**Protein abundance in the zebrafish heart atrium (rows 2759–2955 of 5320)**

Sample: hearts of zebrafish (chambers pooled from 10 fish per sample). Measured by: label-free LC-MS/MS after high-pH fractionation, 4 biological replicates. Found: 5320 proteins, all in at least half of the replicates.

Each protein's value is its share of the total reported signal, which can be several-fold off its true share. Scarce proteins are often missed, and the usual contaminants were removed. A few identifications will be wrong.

- trafficking protein particle complex 12 (trappc12) [ENSDARP00000078783] | 9 ppm
- nuclear casein kinase and cyclin-dependent kinase substrate 1a (nucks1a) [ENSDARP00000093632] | 9 ppm, seen in 3 of 4
- cystathionase (cystathionine gamma-lyase) (cth) [ENSDARP00000117293] | 9 ppm
- cytochrome P450, family 7, subfamily C, polypeptide 1 (cyp7b1) [ENSDARP00000020000] | 9 ppm
- GH3 domain containing (ghdc) [ENSDARP00000122067] | 9 ppm
- arylformamidase (afmid) [ENSDARP00000108349] | 9 ppm
- flotillin 2b (flot2b) [ENSDARP00000092565] | 8.9 ppm
- synaptojanin 1 (synj1) [ENSDARP00000042828] | 8.9 ppm
- actin related protein 2/3 complex, subunit 5B (arpc5b) [ENSDARP00000025370] | 8.9 ppm
- receptor tyrosine kinase-like orphan receptor 2 (ror2) [ENSDARP00000101065] | 8.9 ppm
- CCCTC-binding factor (zinc finger protein) (ctcf) [ENSDARP00000073595] | 8.9 ppm
- zinc finger protein 259 (zpr1) [ENSDARP00000063922] | 8.9 ppm
- syntaxin 1B (stx1b) [ENSDARP00000076389] | 8.9 ppm
- Nucleoporin SEH1 (seh1l) [Q6TGU2] | 8.9 ppm
- tubulin, beta 6 class V (zgc:112515) [ENSDARP00000108727] | 8.9 ppm
- exocyst complex component 3 (exoc3) [ENSDARP00000011292] | 8.9 ppm
- si:ch211-51c14.1 [ENSDARP00000107150] | 8.9 ppm
- within bgcn homolog (Drosophila) (pym1) [ENSDARP00000067667] | 8.8 ppm
- Uncharacterized protein (ENSDARG00000091736) [ENSDARP00000103875] | 8.8 ppm, seen in 3 of 4
- thioredoxin-related transmembrane protein 4 (tmx4) [ENSDARP00000070533] | 8.8 ppm
- mitochondrial ribosomal protein L41 (mrpl41) [ENSDARP00000013437] | 8.8 ppm
- proline-rich coiled-coil 2C (prrc2c) [ENSDARP00000074739] | 8.8 ppm
- protein phosphatase 1, regulatory subunit 12B (ppp1r12b) [ENSDARP00000099543] | 8.8 ppm
- STT3, subunit of the oligosaccharyltransferase complex, homolog B (S. cerevisiae) (stt3b) [ENSDARP00000093301] | 8.8 ppm
- mitochondrial ribosomal protein S28 (mrps28) [ENSDARP00000060897] | 8.8 ppm
- BRICK1, SCAR/WAVE actin-nucleating complex subunit (brk1) [ENSDARP00000061519] | 8.8 ppm
- SH3D21 [ENSDARP00000104932] | 8.7 ppm
- sarcosine dehydrogenase (sardh) [ENSDARP00000075348] | 8.7 ppm
- UDP-N-acteylglucosamine pyrophosphorylase 1 (uap1) [ENSDARP00000068459] | 8.7 ppm
- striatin, calmodulin binding protein 4 (strn4) [ENSDARP00000110967] | 8.7 ppm
- guanine nucleotide binding protein (G protein), gamma 2 (zgc:110302) [ENSDARP00000093129] | 8.7 ppm
- polypyrimidine tract binding protein 2b (ptbp2b) [ENSDARP00000036256] | 8.7 ppm
- spectrin repeat containing, nuclear envelope family member 3 (syne3) [ENSDARP00000129264] | 8.7 ppm
- fission 1 (mitochondrial outer membrane) homolog (S. cerevisiae) (fis1) [ENSDARP00000113273] | 8.7 ppm
- SWI/SNF related, matrix associated, actin dependent regulator of chromatin, subfamily e, member 1 (smarce1) [ENSDARP00000024751] | 8.7 ppm
- NADH dehydrogenase (ubiquinone) complex I, assembly factor 5 (ndufaf5) [ENSDARP00000113500] | 8.7 ppm
- ribosomal protein S6 kinase, polypeptide 4 (rps6ka4) [ENSDARP00000065261] | 8.7 ppm
- epsin 2 (epn2) [ENSDARP00000128983] | 8.7 ppm
- mitochondrial ribosomal protein L48 (mrpl48) [ENSDARP00000111972] | 8.7 ppm
- myxovirus (influenza virus) resistance F (mxf) [ENSDARP00000128551] | 8.7 ppm
- branched chain keto acid dehydrogenase E1, beta polypeptide (ENSDARG00000086611) [ENSDARP00000106712] | 8.7 ppm
- solute carrier family 9 (sodium/hydrogen exchanger), member 3 regulator 1 (slc9a3r1a) [ENSDARP00000000069] | 8.7 ppm
- ubiquitin specific protease 4 (proto-oncogene) (usp4) [ENSDARP00000039867] | 8.7 ppm
- heat shock protein, alpha-crystallin-related, b8 (hspb8) [ENSDARP00000113545] | 8.6 ppm
- tryptophanyl tRNA synthetase 2, mitochondrial (wars2) [ENSDARP00000010571] | 8.6 ppm
- SET domain containing 3 (setd3) [ENSDARP00000110046] | 8.6 ppm
- dolichyl-phosphate mannosyltransferase polypeptide 1, catalytic subunit (dpm1) [ENSDARP00000074043] | 8.6 ppm
- ras homolog gene family, member Gb (rhogb) [ENSDARP00000027635] | 8.6 ppm
- autophagy related 7 (ATG7) [ENSDARP00000100881] | 8.6 ppm
- ribose 5-phosphate isomerase A (ribose 5-phosphate epimerase) (rpia) [ENSDARP00000073610] | 8.6 ppm
- cyclin-dependent kinase 16 (cdk16) [ENSDARP00000087820] | 8.6 ppm
- COP9 constitutive photomorphogenic homolog subunit 3 (cops3) [ENSDARP00000021983] | 8.6 ppm, seen in 3 of 4
- StAR-related lipid transfer (START) domain containing 7 (stard7) [ENSDARP00000101040] | 8.6 ppm
- tmsb2 [ENSDARP00000114378] | 8.6 ppm
- dpy-30 homolog (C. elegans) (dpy30) [ENSDARP00000017331] | 8.6 ppm
- Zinc-regulated GTPase metalloprotein activator 1 (zng1) [B0R0B1] | 8.6 ppm
- secretory carrier membrane protein 3 (scamp3) [ENSDARP00000011289] | 8.6 ppm
- zinc finger CCCH-type containing 15 (zc3h15) [ENSDARP00000017582] | 8.6 ppm
- F11 receptor (f11r.1) [ENSDARP00000037844] | 8.6 ppm
- RAB5B, member RAS oncogene family (rab5b) [ENSDARP00000004030] | 8.6 ppm
- mitochondrial fission factor (mff) [ENSDARP00000115302] | 8.5 ppm
- dehydrogenase/reductase (SDR family) member 13a, tandem duplicate 1 (dhrs13a.1) [ENSDARP00000090093] | 8.5 ppm
- plexin B2 (si:dkey-183c2.4) [ENSDARP00000113132] | 8.5 ppm, seen in 3 of 4
- zgc:174260 [ENSDARP00000103352] | 8.5 ppm
- regulator of complement activation group 2 gene 1 (rca2.1) [ENSDARP00000094648] | 8.5 ppm
- N-glycanase 1 (ngly1) [ENSDARP00000008500] | 8.5 ppm
- uncharacterized LOC568697 (LOC568697), mRNA (si:ch211-175m2.5) [ENSDARP00000111328] | 8.5 ppm
- heat shock factor binding protein 1b (hsbp1b) [ENSDARP00000061434] | 8.5 ppm
- Tricarboxylate transport protein B, mitochondrial (slc25a1b) [F1R4U0] | 8.5 ppm
- Serine/threonine-protein phosphatase 4 regulatory subunit 3 (smek1) [Q5SP90] | 8.5 ppm
- si:dkey-204f11.64 (si:dkey-204f11.64) [ENSDARP00000127551] | 8.5 ppm
- proteasome (prosome, macropain) subunit, beta type, 8 (psmb8a) [ENSDARP00000095608] | 8.4 ppm
- sodium channel, voltage-gated, type IV, beta a (scn4ba) [ENSDARP00000084700] | 8.4 ppm
- LSM7 homolog, U6 small nuclear RNA associated (S. cerevisiae) (lsm7) [ENSDARP00000075631] | 8.4 ppm
- solute carrier family 25 (mitochondrial carrier), member 18 (slc25a18) [ENSDARP00000094885] | 8.4 ppm
- myosin, heavy chain 13, skeletal muscle (ENSDARG00000093467) [ENSDARP00000115964] | 8.4 ppm, seen in 3 of 4
- death associated protein 3 (dap3) [ENSDARP00000104181] | 8.4 ppm
- mitochondrial ribosomal protein S27 (mrps27) [ENSDARP00000087205] | 8.4 ppm
- Mothers against decapentaplegic homolog 2 (smad2) [Q9I9P9] | 8.4 ppm
- PTPRF interacting protein, binding protein 1 (liprin beta 1) (ppfibp1a) [ENSDARP00000125581] | 8.4 ppm
- NIMA (never in mitosis gene a)-related kinase 7 (nek7) [ENSDARP00000073991] | 8.4 ppm
- La ribonucleoprotein domain family, member 4Aa (larp4aa) [ENSDARP00000119719] | 8.4 ppm
- SEC11 homolog A (S. cerevisiae) (sec11a) [ENSDARP00000009538] | 8.4 ppm
- Protein DDI1 homolog 2 (ddi2) [Q6TH22] | 8.4 ppm
- prolyl 4-hydroxylase, alpha polypeptide I a (p4ha1a) [ENSDARP00000126658] | 8.3 ppm
- ribosomal protein S6 kinase a, polypeptide 1 (rps6ka1) [ENSDARP00000044377] | 8.3 ppm
- sept4b [ENSDARP00000070277] | 8.3 ppm
- microtubule-associated protein 1 light chain 3 alpha (map1lc3a) [ENSDARP00000042321] | 8.3 ppm
- protein tyrosine phosphatase, non-receptor type 11, b (ptpn11b) [ENSDARP00000046950] | 8.3 ppm
- selenoprotein W, 1 (sepw1) [ENSDARP00000117583] | 8.3 ppm
- A kinase (PRKA) anchor protein 8-like (akap8l) [ENSDARP00000128555] | 8.3 ppm
- heme-binding protein soul4 (soul4) [ENSDARP00000101165] | 8.3 ppm
- peptidyl-tRNA hydrolase domain containing 1 (ptrhd1) [ENSDARP00000022446] | 8.3 ppm
- DEAD (Asp-Glu-Ala-Asp) box helicase 17 (DDX17) [ENSDARP00000106130] | 8.3 ppm
- tensin like C1 domain containing phosphatase a (tns2a) [ENSDARP00000100006] | 8.3 ppm
- zgc:153993 [ENSDARP00000089067] | 8.3 ppm
- threonyl-tRNA synthetase-like 2 (CABZ01067060.1) [ENSDARP00000103726] | 8.2 ppm
- 11-beta-hydroxysteroid dehydrogenase type 2 (hsd11b2) [F1QLP1] | 8.2 ppm
- ccdc187 [ENSDARP00000109718] | 8.2 ppm
- protein kinase, AMP-activated, beta 1 non-catalytic subunit, b (prkab1b) [ENSDARP00000040329] | 8.2 ppm
- small nuclear ribonucleoprotein polypeptide B2 (snrpb2) [ENSDARP00000057600] | 8.2 ppm
- hook microtubule-tethering protein 3 (HOOK3) [ENSDARP00000036150] | 8.2 ppm
- ribosomal protein L5a (rpl5a) [ENSDARP00000006085] | 8.2 ppm
- WAS protein family, member 2 (wasf2) [ENSDARP00000104195] | 8.2 ppm
- Dehydrogenase/reductase SDR family member 7C-A (dhrs7ca) [A8E5C5] | 8.2 ppm
- Costars family protein ABRACL (abracl) [Q6TGV7] | 8.2 ppm
- coiled-coil domain containing 9 (ccdc9) [ENSDARP00000109950] | 8.2 ppm
- Uncharacterized protein (si:ch73-12o23.1) [ENSDARP00000101564] | 8.2 ppm
- G protein-coupled receptor kinase-interactor 1 (git1) [ENSDARP00000057695] | 8.1 ppm
- hexosaminidase (glycosyl hydrolase family 20, catalytic domain) containing (hexdc) [ENSDARP00000081501] | 8.1 ppm
- Protein arginine methyltransferase NDUFAF7, mitochondrial (ndufaf7) [Q08BY0] | 8.1 ppm
- importin 4 (ipo4) [ENSDARP00000039155] | 8.1 ppm
- mannosidase, alpha, class 2C, member 1 (man2c1) [ENSDARP00000098870] | 8.1 ppm
- DnaJ (Hsp40) homolog, subfamily A, member 3A (dnaja3a) [ENSDARP00000075810] | 8.1 ppm
- Uncharacterized protein (CABZ01088149.1) [ENSDARP00000057457] | 8.1 ppm
- si:dkeyp-35e5.5 (LOC565490) [ENSDARP00000120377] | 8.1 ppm
- eukaryotic translation initiation factor 5B (eif5b) [ENSDARP00000069175] | 8.1 ppm
- haloacid dehalogenase-like hydrolase domain containing 1 (pudp) [ENSDARP00000112809] | 8.1 ppm
- neural adhesion molecule L1.2 (nadl1.2) [ENSDARP00000094506] | 8.1 ppm
- exportin 1 (CRM1 homolog, yeast) a (xpo1a) [ENSDARP00000102922] | 8.1 ppm
- sperm antigen with calponin homology and coiled-coil domains 1 (specc1) [ENSDARP00000120977] | 8.1 ppm
- muscleblind-like 2 (Drosophila) (mbnl2) [ENSDARP00000107016] | 8.1 ppm
- general transcription factor IIF, polypeptide 2a (gtf2f2a) [ENSDARP00000092894] | 8 ppm
- zgc:91860 [ENSDARP00000021778] | 8 ppm
- golgi autoantigen, golgin subfamily a, 2 (golga2) [ENSDARP00000111877] | 8 ppm
- F11 receptor, like (f11r.2) [ENSDARP00000089087] | 8 ppm
- ADP-ribosylation factor 6b (arf6b) [ENSDARP00000119598] | 8 ppm
- tumor susceptibility 101 (ENSDARG00000086195) [ENSDARP00000109676] | 8 ppm
- Ral GTPase activating protein, beta subunit (non-catalytic) (ralgapb) [ENSDARP00000110828] | 8 ppm
- ATPase, Na+/K+ transporting, alpha 3a polypeptide (atp1a3a) [ENSDARP00000095720] | 8 ppm
- asparaginyl-tRNA synthetase 2, mitochondrial (putative) (NARS2) [ENSDARP00000085172] | 8 ppm
- mitogen-activated protein kinase 8b (mapk8b) [ENSDARP00000111769] | 8 ppm
- NME/NM23 nucleoside diphosphate kinase 2a (nme2a) [ENSDARP00000109871] | 8 ppm
- optineurin (optn) [ENSDARP00000099052] | 8 ppm
- dishevelled associated activator of morphogenesis 1a (daam1a) [ENSDARP00000023227] | 8 ppm
- NHP2 non-histone chromosome protein 2-like 1a (S. cerevisiae) (snu13a) [ENSDARP00000087463] | 8 ppm
- COX20 cytochrome C oxidase assembly factor (COX20) [ENSDARP00000018961] | 7.9 ppm
- Uncharacterized protein (OCIAD1) [ENSDARP00000109313] | 7.9 ppm
- signal recognition particle 14 (srp14) [ENSDARP00000106174] | 7.9 ppm
- heme oxygenase (decycling) 2a (hmox2a) [ENSDARP00000072249] | 7.9 ppm
- myosin, heavy polypeptide 11, smooth muscle b (myh11) [ENSDARP00000125036] | 7.9 ppm
- si:ch211-183d21.1 [ENSDARP00000117730] | 7.9 ppm
- regulator of chromosome condensation 1 (rcc1) [ENSDARP00000054025] | 7.9 ppm
- poly(rC) binding protein 4 (pcbp4) [ENSDARP00000118901] | 7.9 ppm
- proteasome (prosome, macropain) 26S subunit, non-ATPase, 10 (psmd10) [ENSDARP00000010745] | 7.9 ppm
- cathepsin A (ENSDARG00000078382) [ENSDARP00000103912] | 7.9 ppm
- Mitoferrin-1 (slc25a37) [Q287T7] | 7.9 ppm
- 5-3 exoribonuclease 1 (xrn1) [ENSDARP00000105487] | 7.9 ppm
- nucleoporin 107 (nup107) [ENSDARP00000040032] | 7.8 ppm
- flavin containing monooxygenase 5 (fmo5) [ENSDARP00000038651] | 7.8 ppm
- DnaJ (Hsp40) homolog, subfamily C, member 8 (dnajc8) [ENSDARP00000076916] | 7.8 ppm
- dual specificity phosphatase 27 (putative) (DUSP27) [ENSDARP00000107352] | 7.8 ppm
- mitochondrial ribosomal protein S30 (mrps30) [ENSDARP00000101885] | 7.8 ppm
- eukaryotic translation initiation factor 2A (EIF2A) [ENSDARP00000068657] | 7.8 ppm
- coiled-coil-helix-coiled-coil-helix domain containing 7 (chchd7) [ENSDARP00000124392] | 7.8 ppm
- si:ch211-253h3.1 [ENSDARP00000122974] | 7.8 ppm
- Rab geranylgeranyltransferase, alpha subunit (rabggta) [ENSDARP00000124053] | 7.8 ppm
- ubiquitin associated protein 2 (ubap2a) [ENSDARP00000120498] | 7.8 ppm
- syntaxin 3A (stx3a) [ENSDARP00000068197] | 7.8 ppm
- metaxin 1b (mtx1b) [ENSDARP00000052421] | 7.8 ppm
- mitochondrial ribosomal protein S34 (mrps34) [ENSDARP00000109643] | 7.8 ppm
- Poly [ADP-ribose] polymerase 1 (parp1) [Q5RHR0] | 7.8 ppm
- exocyst complex component 5 (exoc5) [ENSDARP00000104733] | 7.8 ppm
- clathrin, heavy chain-like 1 (cltcl1) [ENSDARP00000109883] | 7.8 ppm
- alveolar soft part sarcoma chromosome region, candidate 1 (zgc:110112) [ENSDARP00000106509] | 7.8 ppm
- UDP-glucose dehydrogenase (ugdh) [ENSDARP00000004687] | 7.7 ppm
- phosphoglucomutase 3 (pgm3) [ENSDARP00000039986] | 7.7 ppm
- peptidylprolyl isomerase A (cyclophilin A) (si:ch1073-55a19.2) [ENSDARP00000128025] | 7.7 ppm
- GDP-mannose pyrophosphorylase Aa (gmppaa) [ENSDARP00000017348] | 7.7 ppm
- echinoderm microtubule associated protein like 4 (ENSDARG00000086213) [ENSDARP00000112085] | 7.7 ppm
- Uncharacterized protein (cabz01076234.2) [ENSDARP00000053755] | 7.7 ppm
- zgc:112962 [ENSDARP00000105591] | 7.7 ppm
- growth factor receptor-bound protein 10a (grb10a) [ENSDARP00000042171] | 7.7 ppm
- carbonic anhydrase V (ca5) [ENSDARP00000102315] | 7.7 ppm
- SH3-domain GRB2-like endophilin B1b (sh3glb1b) [ENSDARP00000045932] | 7.7 ppm
- mitochondrial ribosomal protein S7 (mrps7) [ENSDARP00000061664] | 7.7 ppm
- integrin beta 1 binding protein (melusin) 2 (ITGB1BP2) [ENSDARP00000048049] | 7.7 ppm
- solute carrier family 44 (choline transporter), member 2 (zgc:63569) [ENSDARP00000023293] | 7.7 ppm
- integrin, beta 1b.1 (itgb1b.1) [ENSDARP00000124046] | 7.6 ppm
- CTAGE family, member 5 (ctage5) [ENSDARP00000123794] | 7.6 ppm
- pseudouridylate synthase 7 homolog (S. cerevisiae) (pus7) [ENSDARP00000040498] | 7.6 ppm
- calcium/calmodulin-dependent protein kinase II gamma (camk2g2) [ENSDARP00000073113] | 7.6 ppm
- peptidylprolyl isomerase (cyclophilin)-like 3 (ppil3) [ENSDARP00000044646] | 7.6 ppm
- phosphoribosyl pyrophosphate synthetase-associated protein 1 (PRPSAP1) [ENSDARP00000053075] | 7.6 ppm
- methionyl aminopeptidase 1 (metap1) [ENSDARP00000113818] | 7.6 ppm
- dipeptidyl-peptidase 4 (dpp4) [ENSDARP00000098701] | 7.6 ppm
- si:ch211-66e2.3 [ENSDARP00000100991] | 7.6 ppm
- DnaJ homolog subfamily C member 2 (dnajc2) [Q6NWJ4] | 7.6 ppm
- proteasome (prosome, macropain) 26S subunit, non-ATPase, 9 (psmd9) [ENSDARP00000025305] | 7.6 ppm
- protein kinase, AMP-activated, beta 2 non-catalytic subunit (PRKAB2) [ENSDARP00000088460] | 7.6 ppm
- HBS1-like (S. cerevisiae) (hbs1l) [ENSDARP00000118572] | 7.6 ppm
- inositol polyphosphate-5-phosphatase, 40kDa (INPP5A) [ENSDARP00000109978] | 7.6 ppm
- thyroid hormone receptor interactor 10 (trip10a) [ENSDARP00000105597] | 7.6 ppm
- TBC1 domain family, member 4 (tbc1d4) [ENSDARP00000114595] | 7.5 ppm
- mitochondrial ribosomal protein S25 (mrps25) [ENSDARP00000060541] | 7.5 ppm
- BCL2-associated athanogene 2 (bag2) [ENSDARP00000049683] | 7.5 ppm
- mitochondrial ribosomal protein S35 (mrps35) [ENSDARP00000056120] | 7.5 ppm